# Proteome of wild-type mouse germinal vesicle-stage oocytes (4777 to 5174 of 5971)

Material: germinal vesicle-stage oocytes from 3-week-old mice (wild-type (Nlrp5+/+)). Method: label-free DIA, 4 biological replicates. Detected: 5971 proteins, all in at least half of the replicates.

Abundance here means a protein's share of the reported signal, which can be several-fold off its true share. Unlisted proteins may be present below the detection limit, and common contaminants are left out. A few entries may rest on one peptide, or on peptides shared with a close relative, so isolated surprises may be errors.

Atg101 (Autophagy-related protein 101): 11 ppm; Aptx (Aprataxin): 11 ppm; Mkln1 (Muskelin): 11 ppm; Mrps24 (Small ribosomal subunit protein uS3m): 11 ppm; Dhrsx (Polyprenol dehydrogenase): 11 ppm; Crocc (Rootletin): 11 ppm; Haus1 (HAUS augmin-like complex subunit 1): 11 ppm; Cfdp1 (Craniofacial development protein 1): 11 ppm; Tlcd3a (TLC domain-containing protein 3A): 11 ppm; Gpd1l (Glycerol-3-phosphate dehydrogenase 1-like protein): 11 ppm; Kti12 (Protein KTI12 homolog): 11 ppm; Gan (Gigaxonin): 11 ppm; Gdpgp1 (GDP-D-glucose phosphorylase 1): 11 ppm; Ptges (Prostaglandin E synthase): 11 ppm, found in 3 of 4; Mgat4b (Alpha-1,3-mannosyl-glycoprotein 4-beta-N-acetylglucosaminyltransferase B): 11 ppm; Prkab2 (5'-AMP-activated protein kinase subunit beta-2): 10 ppm.
Fbxl20 (F-box/LRR-repeat protein 20): 10 ppm; Fbxl2 (F-box/LRR-repeat protein 2): 10 ppm; Telo2 (Telomere length regulation protein TEL2 homolog): 10 ppm; Zfand3 (AN1-type zinc finger protein 3): 10 ppm; Auh (Methylglutaconyl-CoA hydratase, mitochondrial): 10 ppm; Kctd10 (BTB/POZ domain-containing adapter for CUL3-mediated RhoA degradation protein 3): 10 ppm; Ints2 (Integrator complex subunit 2): 10 ppm; Engase (Cytosolic endo-beta-N-acetylglucosaminidase): 10 ppm; Ctdp1 (RNA polymerase II subunit A C-terminal domain phosphatase): 10 ppm; Nat9 (Alpha/beta-tubulin-N-acetyltransferase 9): 10 ppm; Pqbp1 (Polyglutamine-binding protein 1): 10 ppm; Naa11 (N-alpha-acetyltransferase 11): 10 ppm; Zmat4 (Zinc finger matrin-type protein 4): 10 ppm; Gnb1l (Guanine nucleotide-binding protein subunit beta-like protein 1): 10 ppm; Cotl1 (Coactosin-like protein): 10 ppm, found in 3 of 4; Cecr2 (Chromatin remodeling regulator CECR2): 10 ppm.
Mvk (Mevalonate kinase): 10 ppm; Dolk (Dolichol kinase): 10 ppm; Znf451 (E3 SUMO-protein ligase ZNF451): 10 ppm; Cyb5r1 (NADH-cytochrome b5 reductase 1): 10 ppm; Sfxn2 (Sideroflexin-2): 10 ppm; Ppt1 (Palmitoyl-protein thioesterase 1): 10 ppm; Gtpbp4 (GTP-binding protein 4): 10 ppm; Osbpl1a (Oxysterol-binding protein-related protein 1): 10 ppm, found in 3 of 4; Reln (Reelin): 10 ppm; Gmpr2 (GMP reductase 2): 10 ppm; Glcci1 (Glucocorticoid-induced transcript 1 protein): 10 ppm; Rhoq (Rho-related GTP-binding protein RhoQ): 10 ppm; Rad51d (DNA repair protein RAD51 homolog 4): 10 ppm; Mpc1 (Mitochondrial pyruvate carrier 1): 10 ppm; Shroom3 (Protein Shroom3): 10 ppm; Ints5 (Integrator complex subunit 5): 10 ppm.
Unc119 (Protein unc-119 homolog A): 10 ppm; Grb10 (Growth factor receptor-bound protein 10): 10 ppm; Wdr47 (WD repeat-containing protein 47): 10 ppm; H1-1 (Histone H1.1): 10 ppm, found in 3 of 4; Gk5 (Glycerol kinase 5): 10 ppm; Nol8 (Nucleolar protein 8): 10 ppm; Vmp1 (Vacuole membrane protein 1): 10 ppm; Gstm4 (Glutathione S-transferase Mu 4): 10 ppm, found in 3 of 4; Edc3 (Enhancer of mRNA-decapping protein 3): 10 ppm; Ctnnbl1 (Beta-catenin-like protein 1): 10 ppm; Depdc7 (DEP domain-containing protein 7): 10 ppm; Casp9 (Caspase-9): 10 ppm; Nudt17 (m7GpppN-mRNA hydrolase NUDT17): 10 ppm; Mtfr1l (Mitochondrial fission regulator 1-like): 10 ppm; Hvcn1 (Voltage-gated hydrogen channel 1): 10 ppm; Slc35b4 (Nucleotide sugar transporter SLC35B4): 10 ppm.
Nfic (Nuclear factor 1 C-type): 10 ppm, found in 3 of 4; Cox7a2l (Cytochrome c oxidase subunit 7A2-like, mitochondrial): 10 ppm; Mras (Ras-related protein M-Ras): 10 ppm, found in 3 of 4; Tcl1b2 (Protein TCL1B2): 10 ppm; Prpsap2 (Phosphoribosyl pyrophosphate synthase-associated protein 2): 10 ppm; Aacs (Acetoacetyl-CoA synthetase): 10 ppm; Hspa13 (Heat shock 70 kDa protein 13): 10 ppm; Stxbp5 (Syntaxin-binding protein 5): 10 ppm; Fbxw10 (F-box/WD repeat-containing protein 10): 10 ppm; Kif15 (Kinesin-like protein KIF15): 10 ppm; Rbks (Ribokinase): 10 ppm; Ggact (Gamma-glutamylaminecyclotransferase): 10 ppm; Kif24 (Kinesin-like protein KIF24): 10 ppm; Hmgn2 (Non-histone chromosomal protein HMG-17): 10 ppm, found in 3 of 4; Iba57 (Iron-sulfur cluster assembly factor IBA57, mitochondrial): 10 ppm; Kif2c (Kinesin-like protein KIF2C): 10 ppm.
Rcl1 (RNA 3'-terminal phosphate cyclase-like protein): 10 ppm, found in 3 of 4; Tradd (Tumor necrosis factor receptor type 1-associated DEATH domain protein): 10 ppm, found in 3 of 4; Abcc5 (ATP-binding cassette sub-family C member 5): 10 ppm; Tspyl4 (Testis-specific Y-encoded-like protein 4): 9.9 ppm; Wdr75 (WD repeat-containing protein 75): 9.9 ppm, found in 3 of 4; Usp11 (Ubiquitin carboxyl-terminal hydrolase 11): 9.9 ppm; Sh3pxd2a (SH3 and PX domain-containing protein 2A): 9.9 ppm; Inha (Inhibin alpha chain): 9.9 ppm, found in 3 of 4; Pygl (Glycogen phosphorylase, liver form): 9.9 ppm, found in 3 of 4; Rbm44 (RNA-binding protein 44): 9.9 ppm; Btbd1 (BTB/POZ domain-containing protein 1): 9.9 ppm; Med14 (Mediator of RNA polymerase II transcription subunit 14): 9.8 ppm; Fitm2 (Acyl-coenzyme A diphosphatase FITM2): 9.8 ppm; Olah (S-acyl fatty acid synthase thioesterase, medium chain): 9.8 ppm; Celsr3 (Cadherin EGF LAG seven-pass G-type receptor 3): 9.8 ppm, found in 3 of 4; Pip5k1a (Phosphatidylinositol 4-phosphate 5-kinase type-1 alpha): 9.8 ppm.
Chfr (E3 ubiquitin-protein ligase CHFR): 9.8 ppm; F11r (Junctional adhesion molecule A): 9.8 ppm; P03987 (Ig gamma-3 chain C region): 9.8 ppm; Ptpn12 (Tyrosine-protein phosphatase non-receptor type 12): 9.8 ppm; Tfe3 (Transcription factor E3): 9.8 ppm; Ccdc25 (Coiled-coil domain-containing protein 25): 9.8 ppm; Rflnb (Refilin-B): 9.8 ppm; Setd1b (Histone-lysine N-methyltransferase SETD1B): 9.8 ppm, found in 3 of 4; Zc3h11a (Zinc finger CCCH domain-containing protein 11A): 9.8 ppm; Taok3 (Serine/threonine-protein kinase TAO3): 9.8 ppm, found in 2 of 4; Timm21 (Mitochondrial import inner membrane translocase subunit Tim21): 9.8 ppm; Gid8 (Glucose-induced degradation protein 8 homolog): 9.7 ppm; Bmp2k (BMP-2-inducible protein kinase): 9.7 ppm; Nudt16 (U8 snoRNA-decapping enzyme): 9.7 ppm; Jag2 (Protein jagged-2): 9.7 ppm; Mrpl23 (Large ribosomal subunit protein uL23m): 9.7 ppm.
Smim20 (Small integral membrane protein 20): 9.7 ppm; Ate1 (Arginyl-tRNA--protein transferase 1): 9.7 ppm; Fgd4 (FYVE, RhoGEF and PH domain-containing protein 4): 9.7 ppm; St7 (Suppressor of tumorigenicity 7 protein): 9.7 ppm; Pias2 (E3 SUMO-protein ligase PIAS2): 9.7 ppm; Map1lc3b (Microtubule-associated protein 1 light chain 3 beta): 9.6 ppm, found in 3 of 4; Sugp1 (SURP and G-patch domain-containing protein 1): 9.6 ppm; Tatdn1 (Deoxyribonuclease TATDN1): 9.6 ppm; Cd63 (CD63 antigen): 9.6 ppm, found in 3 of 4; Rpa3 (Replication protein A 14 kDa subunit): 9.6 ppm; Cep170b (Centrosomal protein of 170 kDa protein B): 9.6 ppm; Zmym3 (Zinc finger MYM-type protein 3): 9.6 ppm; Dvl3 (Segment polarity protein dishevelled homolog DVL-3): 9.6 ppm; Ptdss1 (Phosphatidylserine synthase 1): 9.6 ppm; Bloc1s1 (Biogenesis of lysosome-related organelles complex 1 subunit 1): 9.6 ppm; Mrpl2 (Large ribosomal subunit protein uL2m): 9.6 ppm.
Eml6 (Echinoderm microtubule-associated protein-like 6): 9.6 ppm; Ung (Uracil-DNA glycosylase): 9.6 ppm; Wdr74 (WD repeat-containing protein 74): 9.6 ppm; Hdhd3 (Haloacid dehalogenase-like hydrolase domain-containing protein 3): 9.6 ppm; Nup42 (Nucleoporin NUP42): 9.6 ppm; Acbd6 (Acyl-CoA-binding domain-containing protein 6): 9.5 ppm; Paqr3 (Progestin and adipoQ receptor family member 3): 9.5 ppm; Nudt1 (Oxidized purine nucleoside triphosphate hydrolase): 9.5 ppm; Nkiras2 (NF-kappa-B inhibitor-interacting Ras-like protein 2): 9.5 ppm; Uqcrh (Cytochrome b-c1 complex subunit 6, mitochondrial): 9.5 ppm; Lipt1 (Lipoyl amidotransferase LIPT1, mitochondrial): 9.5 ppm; Dmd (Dystrophin): 9.4 ppm, found in 3 of 4; Resf1 (Retroelement silencing factor 1): 9.4 ppm; Pir (Pirin): 9.4 ppm; Erfe (Erythroferrone): 9.4 ppm, found in 3 of 4; Hlcs (Biotin--protein ligase): 9.4 ppm.
Tcof1 (Treacle protein): 9.4 ppm; Dpm3 (Dolichol-phosphate mannosyltransferase subunit 3): 9.4 ppm; Elmo3 (Engulfment and cell motility protein 3): 9.4 ppm; Map4k2 (Mitogen-activated protein kinase kinase kinase kinase 2): 9.4 ppm; Numb (Protein numb homolog): 9.4 ppm; Slc39a1 (Zinc transporter ZIP1): 9.4 ppm; Tbc1d2b (TBC1 domain family member 2B): 9.4 ppm; Ccdc90b (Coiled-coil domain-containing protein 90B, mitochondrial): 9.4 ppm; Lactb2 (Endoribonuclease LACTB2): 9.4 ppm, found in 3 of 4; Peli1 (E3 ubiquitin-protein ligase pellino homolog 1): 9.4 ppm; Arfrp1 (ADP-ribosylation factor-related protein 1): 9.4 ppm; Bloc1s5 (Biogenesis of lysosome-related organelles complex 1 subunit 5): 9.4 ppm; Dbr1 (Lariat debranching enzyme): 9.3 ppm; Tspan33 (Tetraspanin-33): 9.3 ppm; Tmem120b (Transmembrane protein 120B): 9.3 ppm; Tbc1d7 (TBC1 domain family member 7): 9.3 ppm.
Hnrnph2 (Heterogeneous nuclear ribonucleoprotein H2): 9.3 ppm; Trio (Triple functional domain protein): 9.3 ppm; Vps37a (Vacuolar protein sorting-associated protein 37A): 9.3 ppm; P33monox (Putative monooxygenase p33MONOX): 9.3 ppm, found in 3 of 4; Nectin3 (Nectin-3): 9.3 ppm; Tbc1d25 (TBC1 domain family member 25): 9.3 ppm; Figla (Factor in the germline alpha): 9.3 ppm, found in 3 of 4; Gpt2 (Alanine aminotransferase 2): 9.3 ppm; Kif3a (Kinesin-like protein KIF3A): 9.3 ppm; Rnf2 (E3 ubiquitin-protein ligase RING2): 9.3 ppm; Ift25 (Intraflagellar transport protein 25 homolog): 9.2 ppm; Epb41l4b (Band 4.1-like protein 4B): 9.2 ppm; Nutf2 (Nuclear transport factor 2): 9.2 ppm; Acot4 (Peroxisomal succinyl-coenzyme A thioesterase): 9.2 ppm; Efr3a (Protein EFR3 homolog A): 9.2 ppm; Slc33a1 (Acetyl-coenzyme A transporter 1): 9.2 ppm.
Chlsn (Cholesin): 9.2 ppm; Commd1 (COMM domain-containing protein 1): 9.2 ppm; Dmap1 (DNA methyltransferase 1-associated protein 1): 9.2 ppm; Smg5 (Nonsense-mediated mRNA decay factor SMG5): 9.2 ppm; Zap70 (Tyrosine-protein kinase ZAP-70): 9.2 ppm; Cbr3 (Carbonyl reductase [NADPH] 3): 9.2 ppm, found in 3 of 4; Dedd (Death effector domain-containing protein): 9.2 ppm; Pnn (Pinin): 9.2 ppm; Rtf2 (Replication termination factor 2): 9.2 ppm; Uba5 (Ubiquitin-like modifier-activating enzyme 5): 9.2 ppm; Eloa (Elongin-A): 9.2 ppm, found in 3 of 4; Klhl15 (Kelch-like protein 15): 9.1 ppm; Yipf1 (Protein YIPF1): 9.1 ppm; Gm2a (Ganglioside GM2 activator): 9.1 ppm; Suox (Sulfite oxidase, mitochondrial): 9.1 ppm; Dbn1 (Drebrin): 9.1 ppm.
Rps6kb1 (Ribosomal protein S6 kinase beta-1): 9.1 ppm; Stk11ip (Serine/threonine-protein kinase 11-interacting protein): 9.1 ppm; Cbx5 (Chromobox protein homolog 5): 9.1 ppm; Poll (DNA polymerase lambda): 9.1 ppm; Dmxl1 (DmX-like protein 1): 9.1 ppm; Mrps21 (Small ribosomal subunit protein bS21m): 9.1 ppm; Tor1a (Torsin-1A): 9.1 ppm; Unk (RING finger protein unkempt homolog): 9.1 ppm, found in 3 of 4; Cav1 (Caveolin-1): 9.1 ppm, found in 3 of 4; Pdcd6 (Programmed cell death protein 6): 9 ppm; Hmga2 (High mobility group protein HMGI-C): 9 ppm; Tgfbi (Transforming growth factor-beta-induced protein ig-h3): 9 ppm, found in 3 of 4; Golm2 (Protein GOLM2): 8.9 ppm, found in 3 of 4; Ppp1r18 (Phostensin): 8.9 ppm; Ulk1 (Serine/threonine-protein kinase ULK1): 8.9 ppm; Brsk2 (Serine/threonine-protein kinase BRSK2): 8.9 ppm.
Lrba (Lipopolysaccharide-responsive and beige-like anchor protein): 8.9 ppm; Smarcd1 (SWI/SNF-related matrix-associated actin-dependent regulator of chromatin subfamily D member 1): 8.9 ppm; Pou2f2 (POU domain, class 2, transcription factor 2): 8.9 ppm, found in 3 of 4; Pin1 (Peptidyl-prolyl cis-trans isomerase NIMA-interacting 1): 8.9 ppm; Mettl1 (tRNA (guanine-N(7)-)-methyltransferase): 8.9 ppm; Med30 (Mediator of RNA polymerase II transcription subunit 30): 8.9 ppm; N4bp1 (NEDD4-binding protein 1): 8.9 ppm; ENSEMBL:ENSBTAP00000032840: 8.9 ppm, found in 3 of 4; Krtcap2 (Dolichyl-diphosphooligosaccharide--protein glycosyltransferase subunit KCP2): 8.9 ppm; Mrpl55 (Large ribosomal subunit protein mL55): 8.9 ppm, found in 3 of 4; Mtmr12 (Myotubularin-related protein 12): 8.9 ppm; Cenpo (Centromere protein O): 8.9 ppm; Champ1 (Chromosome alignment-maintaining phosphoprotein 1): 8.9 ppm; Tox4 (TOX high mobility group box family member 4): 8.9 ppm; Hrob (Homologous recombination OB-fold protein): 8.9 ppm; Mfsd5 (Molybdate-anion transporter): 8.8 ppm.
Uros (Uroporphyrinogen-III synthase): 8.8 ppm; Rbbp6 (E3 ubiquitin-protein ligase RBBP6): 8.8 ppm; Tspan3 (Tetraspanin-3): 8.8 ppm; Tapt1 (Transmembrane anterior posterior transformation protein 1): 8.8 ppm; Krit1 (Krev interaction trapped protein 1): 8.8 ppm; Dxo (Decapping and exoribonuclease protein): 8.8 ppm; Amz2 (Archaemetzincin-2): 8.8 ppm; Coq7 (NADPH-dependent 3-demethoxyubiquinone 3-hydroxylase, mitochondrial): 8.8 ppm; Ercc3 (General transcription and DNA repair factor IIH helicase/translocase subunit XPB): 8.8 ppm; Pdlim5 (PDZ and LIM domain protein 5): 8.8 ppm; Sec23b (Protein transport protein Sec23B): 8.8 ppm; Ints10 (Integrator complex subunit 10): 8.8 ppm; Asf1a (Histone chaperone ASF1A): 8.8 ppm; Dhcr7 (7-dehydrocholesterol reductase): 8.8 ppm; Cnpy2 (Protein canopy homolog 2): 8.8 ppm; Xylb (Xylulose kinase): 8.8 ppm, found in 3 of 4.
Tmem164 (Transmembrane protein 164): 8.8 ppm; Uxt (Protein UXT): 8.8 ppm; Abhd17a (Alpha/beta hydrolase domain-containing protein 17A): 8.8 ppm, found in 3 of 4; Ccnd3 (G1/S-specific cyclin-D3): 8.7 ppm; Pars2 (Probable proline--tRNA ligase, mitochondrial): 8.7 ppm; Niban2 (Protein Niban 2): 8.7 ppm; Anapc7 (Anaphase-promoting complex subunit 7): 8.7 ppm; Mapk7 (Mitogen-activated protein kinase 7): 8.7 ppm; Scap (Sterol regulatory element-binding protein cleavage-activating protein): 8.7 ppm; Tcf3 (Transcription factor E2-alpha): 8.7 ppm; Qtrt2 (Queuine tRNA-ribosyltransferase accessory subunit 2): 8.7 ppm; Btbd8 (BTB/POZ domain-containing protein 8): 8.7 ppm, found in 3 of 4; Pdzd11 (PDZ domain-containing protein 11): 8.7 ppm; Ccnt2 (Cyclin-T2): 8.7 ppm; Cand2 (Cullin-associated NEDD8-dissociated protein 2): 8.7 ppm, found in 3 of 4; Ehbp1 (EH domain-binding protein 1): 8.7 ppm.
Katnip (Katanin-interacting protein): 8.7 ppm; Rbm45 (RNA-binding protein 45): 8.6 ppm; Hif1an (Hypoxia-inducible factor 1-alpha inhibitor): 8.6 ppm; Phkb (Phosphorylase b kinase regulatory subunit beta): 8.6 ppm; Ints8 (Integrator complex subunit 8): 8.6 ppm; Pawr (PRKC apoptosis WT1 regulator protein): 8.6 ppm; Zcrb1 (Zinc finger CCHC-type and RNA-binding motif-containing protein 1): 8.6 ppm; Rnaseh2a (Ribonuclease H2 subunit A): 8.6 ppm; Rbm4/Rbm4b (RNA-binding protein 4): 8.6 ppm; Acot3 (Acyl-coenzyme A thioesterase 3): 8.6 ppm; Snapin (SNARE-associated protein Snapin): 8.5 ppm; Trmu (Mitochondrial tRNA-specific 2-thiouridylase 1): 8.5 ppm; Rprd1b (Regulation of nuclear pre-mRNA domain-containing protein 1B): 8.5 ppm; Larp7 (La-related protein 7): 8.5 ppm; Slc9a1 (Sodium/hydrogen exchanger 1): 8.5 ppm; Il6st (Interleukin-6 receptor subunit beta): 8.5 ppm.
Mgmt (Methylated-DNA--protein-cysteine methyltransferase): 8.5 ppm; Osbpl11 (Oxysterol-binding protein-related protein 11): 8.5 ppm; Ccpg1 (Cell cycle progression protein 1): 8.5 ppm; Snx14 (Sorting nexin-14): 8.5 ppm; Isoc2a (Isochorismatase domain-containing protein 2A): 8.4 ppm; Chpf (Chondroitin sulfate synthase 2): 8.4 ppm, found in 3 of 4; Rbm3 (RNA-binding protein 3): 8.4 ppm; Med25 (Mediator of RNA polymerase II transcription subunit 25): 8.4 ppm; Prp4k (Serine/threonine-protein kinase PRP4 homolog): 8.4 ppm; Haus7 (HAUS augmin-like complex subunit 7): 8.4 ppm; Gfod1 (Glucose-fructose oxidoreductase domain-containing protein 1): 8.4 ppm; Epn1 (Epsin-1): 8.4 ppm; Pm20d2 (Xaa-Arg dipeptidase): 8.4 ppm, found in 3 of 4; Mrps10 (Small ribosomal subunit protein uS10m): 8.4 ppm; Pole (DNA polymerase epsilon catalytic subunit A): 8.4 ppm; Gmip (GEM-interacting protein): 8.4 ppm.
Rad21 (Double-strand-break repair protein rad21 homolog): 8.4 ppm, found in 3 of 4; Timm13 (Mitochondrial import inner membrane translocase subunit Tim13): 8.4 ppm; Tmem229a (Transmembrane protein 229A): 8.4 ppm, found in 3 of 4; Fam117a (Protein FAM117A): 8.4 ppm; Bmpr2 (Bone morphogenetic protein receptor type-2): 8.3 ppm; Abhd5 (1-acylglycerol-3-phosphate O-acyltransferase ABHD5): 8.3 ppm; Kif3b (Kinesin-like protein KIF3B): 8.3 ppm; Eef1e1 (Eukaryotic translation elongation factor 1 epsilon-1): 8.3 ppm; Gpam (Glycerol-3-phosphate acyltransferase 1, mitochondrial): 8.3 ppm; Rp2 (Protein XRP2): 8.3 ppm; Timm29 (Mitochondrial import inner membrane translocase subunit Tim29): 8.3 ppm; Vcan (Versican core protein): 8.3 ppm, found in 3 of 4; Fem1aa (Protein fem-1 homolog A-A): 8.3 ppm; Slc1a4 (Neutral amino acid transporter A): 8.3 ppm; Mapda (N6-Methyl-AMP deaminase): 8.3 ppm; Tbl1x (F-box-like/WD repeat-containing protein TBL1X): 8.3 ppm, found in 3 of 4.
Dock5 (Dedicator of cytokinesis protein 5): 8.3 ppm; Steap3 (Metalloreductase STEAP3): 8.3 ppm; Arap1 (Arf-GAP with Rho-GAP domain, ANK repeat and PH domain-containing protein 1): 8.3 ppm, found in 3 of 4; Sf3b5 (Splicing factor 3B subunit 5): 8.3 ppm; Cmtm4 (CKLF-like MARVEL transmembrane domain-containing protein 4): 8.3 ppm; Cdk4 (Cyclin-dependent kinase 4): 8.3 ppm, found in 3 of 4; Oasl1 (2'-5'-oligoadenylate synthase-like protein 1): 8.2 ppm; Nom1 (Nucleolar MIF4G domain-containing protein 1): 8.2 ppm; Nrm (Nurim): 8.2 ppm; Gnl3 (Guanine nucleotide-binding protein-like 3): 8.2 ppm; Ulk3 (Serine/threonine-protein kinase ULK3): 8.2 ppm; Tbl1xr1 (F-box-like/WD repeat-containing protein TBL1XR1): 8.2 ppm; Dis3l2 (DIS3-like exonuclease 2): 8.2 ppm; S100a11 (Protein S100-A11): 8.2 ppm; Antkmt (Adenine nucleotide translocase lysine N-methyltransferase): 8.2 ppm; Exosc5 (Exosome complex component RRP46): 8.2 ppm.
Tmem106c (Transmembrane protein 106C): 8.2 ppm; Abca9 (ATP-binding cassette sub-family A member 9): 8.2 ppm; Pmvk (Phosphomevalonate kinase): 8.2 ppm; Rnf111 (E3 ubiquitin-protein ligase Arkadia): 8.2 ppm; Nedd4l (E3 ubiquitin-protein ligase NEDD4-like): 8.2 ppm, found in 3 of 4; Dpp7 (Dipeptidyl peptidase 2): 8.2 ppm; Zbtb11 (Zinc finger and BTB domain-containing protein 11): 8.2 ppm; Efhd2 (EF-hand domain-containing protein D2): 8.2 ppm; Bcr (Breakpoint cluster region protein): 8.2 ppm; Sgpp1 (Sphingosine-1-phosphate phosphatase 1): 8.2 ppm; Rprd2 (Regulation of nuclear pre-mRNA domain-containing protein 2): 8.1 ppm; Glb1l2 (Beta-galactosidase-1-like protein 2): 8.1 ppm; Dpep1 (Dipeptidase 1): 8.1 ppm, found in 3 of 4; Cep162 (Centrosomal protein of 162 kDa): 8.1 ppm; Mmadhc (Cobalamin trafficking protein CblD): 8.1 ppm; Rnf121 (E3 ubiquitin ligase Rnf121): 8.1 ppm.
Slc38a8 (Solute carrier family 38 member 8): 8 ppm; Ndel1 (Nuclear distribution protein nudE-like 1): 8 ppm; Creg1 (Protein CREG1): 8 ppm; Rc3h1 (Roquin-1): 8 ppm; Pgbd5 (PiggyBac transposable element-derived protein 5): 8 ppm; Pus1 (Pseudouridylate synthase 1 homolog): 8 ppm; Actr8 (Actin-related protein 8): 8 ppm; Septin8 (Septin-8): 8 ppm; Ppp1r13b (Apoptosis-stimulating of p53 protein 1): 8 ppm; Kcnq1 (Potassium voltage-gated channel subfamily KQT member 1): 8 ppm; Pdrg1 (p53 and DNA damage-regulated protein 1): 8 ppm; Zbtb18 (Zinc finger and BTB domain-containing protein 18): 8 ppm; Zdhhc17 (Palmitoyltransferase ZDHHC17): 8 ppm; Mfsd8 (Major facilitator superfamily domain-containing protein 8): 8 ppm; Hycc2 (Hyccin 2): 8 ppm; Pnpla8 (Calcium-independent phospholipase A2-gamma): 8 ppm.
Slc25a51 (Mitochondrial nicotinamide adenine dinucleotide transporter SLC25A51): 7.9 ppm; Coq3 (Ubiquinone biosynthesis O-methyltransferase, mitochondrial): 7.9 ppm; Mepce (7SK snRNA methylphosphate capping enzyme): 7.9 ppm; Inpp5a (Inositol polyphosphate-5-phosphatase A): 7.9 ppm, found in 3 of 4; D3Ertd751e (UPF0462 protein C4orf33 homolog): 7.9 ppm; Ehd2 (EH domain-containing protein 2): 7.9 ppm, found in 3 of 4; Cenph (Centromere protein H): 7.9 ppm; Tsen54 (tRNA-splicing endonuclease subunit Sen54): 7.9 ppm; Hddc2 (5'-deoxynucleotidase HDDC2): 7.9 ppm, found in 3 of 4; Gtf2f1 (General transcription factor IIF subunit 1): 7.9 ppm; Rhbdd1 (Rhomboid-related protein 4): 7.9 ppm; C1galt1 (Glycoprotein-N-acetylgalactosamine 3-beta-galactosyltransferase 1): 7.9 ppm; Virma (Protein virilizer homolog): 7.9 ppm; Akap10 (A-kinase anchor protein 10, mitochondrial): 7.8 ppm; Fzd7 (Frizzled-7): 7.8 ppm; Hyal2 (Hyaluronidase-2): 7.8 ppm, found in 3 of 4.
Rad17 (Cell cycle checkpoint protein RAD17): 7.8 ppm; Slc35b3 (Adenosine 3'-phospho 5'-phosphosulfate transporter 2): 7.8 ppm; Alg3 (Dol-P-Man:Man(5)GlcNAc(2)-PP-Dol alpha-1,3-mannosyltransferase): 7.8 ppm; Endod1 (Endonuclease domain-containing 1 protein): 7.8 ppm; Zfyve26 (Zinc finger FYVE domain-containing protein 26): 7.8 ppm; Usp33 (Ubiquitin carboxyl-terminal hydrolase 33): 7.8 ppm; Cry1 (Cryptochrome-1): 7.8 ppm; Sh3d19 (SH3 domain-containing protein 19): 7.8 ppm; Txnrd2 (Thioredoxin reductase 2, mitochondrial): 7.8 ppm; Dcbld1 (Discoidin, CUB and LCCL domain-containing protein 1): 7.8 ppm; Inpp5b (Type II inositol 1,4,5-trisphosphate 5-phosphatase): 7.8 ppm, found in 3 of 4; Nf2 (Merlin): 7.7 ppm; Taok2 (Serine/threonine-protein kinase TAO2): 7.7 ppm, found in 2 of 4; Comt (Catechol O-methyltransferase): 7.7 ppm, found in 3 of 4; Ppp1r37 (Protein phosphatase 1 regulatory subunit 37): 7.7 ppm; Kiaa1328 (Protein hinderin): 7.7 ppm.
Siah1b (E3 ubiquitin-protein ligase SIAH1B): 7.7 ppm; Lrch1 (Leucine-rich repeat and calponin homology domain-containing protein 1): 7.7 ppm; Tns2 (Tensin-2): 7.7 ppm; Lrrc41 (Leucine-rich repeat-containing protein 41): 7.7 ppm; Ankzf1 (tRNA endonuclease ANKZF1): 7.7 ppm; Fbxl14 (F-box/LRR-repeat protein 14): 7.7 ppm; Mgme1 (Mitochondrial genome maintenance exonuclease 1): 7.7 ppm; Utp18 (U3 small nucleolar RNA-associated protein 18 homolog): 7.7 ppm; Nhp2 (H/ACA ribonucleoprotein complex subunit 2): 7.6 ppm; Derpc (Decreased expression in renal and prostate cancer protein): 7.6 ppm; Utp15 (U3 small nucleolar RNA-associated protein 15 homolog): 7.6 ppm; Pde1a (Dual specificity calcium/calmodulin-dependent 3',5'-cyclic nucleotide phosphodiesterase 1A): 7.6 ppm; ENSEMBL:ENSBTAP00000031900: 7.6 ppm, found in 3 of 4; Mme (Neprilysin): 7.6 ppm.